**rluD (Ribosomal large subunit pseudouridine synthase D) in Pseudomonas aeruginosa**

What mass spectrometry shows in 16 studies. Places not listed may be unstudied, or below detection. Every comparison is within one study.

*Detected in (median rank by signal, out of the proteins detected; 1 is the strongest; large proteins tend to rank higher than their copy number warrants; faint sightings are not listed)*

cultured cells (Pseudomonas aeruginosa with Pseudomonas phage WCHPA-P1) [#550 of 3400 (1 study)]
cultured cells (Pseudomonas aeruginosa with Pseudomonas phage phiKZ) [#710 of 3000 (2 studies, 520 to 890)]
cultured cells [#1200 of 2800 (13 studies, middle half 870 to 1500)]
intracellular in epithelial cells (Pseudomonas aeruginosa with Homo sapiens) [#2100 of 4200 (1 study)]

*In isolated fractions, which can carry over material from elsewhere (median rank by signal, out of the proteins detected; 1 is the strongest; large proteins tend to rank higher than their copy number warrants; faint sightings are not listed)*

cultured cells, extracellular vesicles [#240 of 1800 (1 study)]

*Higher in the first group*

hydrogen peroxide (2 h) vs untreated 2 h control, in Pseudomonas aeruginosa clinical isolate LESB58 grown in cation-adjusted Mueller-Hinton broth: 1.5x (n=4)
nutrient-replete growth vs 48 h nitrogen starvation, in Pseudomonas aeruginosa UCBPP-PA14 cells in MOPS minimal medium: 2.1x (n=4)